# tgt (Queuine tRNA-ribosyltransferase) in Bacillus subtilis

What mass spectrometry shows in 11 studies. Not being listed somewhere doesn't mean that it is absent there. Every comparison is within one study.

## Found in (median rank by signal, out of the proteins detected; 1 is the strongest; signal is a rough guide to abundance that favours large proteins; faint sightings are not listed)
- spores and germinating cells [#370 of 1500 (1 study)]
- cultured cells [#420 of 1700 (7 studies, 290 to 700)]
- spores [#440 of 1500 (2 studies, 360 to 520)]
- pellicle biofilm [#690 of 2500 (1 study)]

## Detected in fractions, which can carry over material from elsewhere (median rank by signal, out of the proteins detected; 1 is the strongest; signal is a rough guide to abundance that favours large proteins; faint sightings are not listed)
- cultured cells, soluble fraction [#470 of 1700 (1 study)]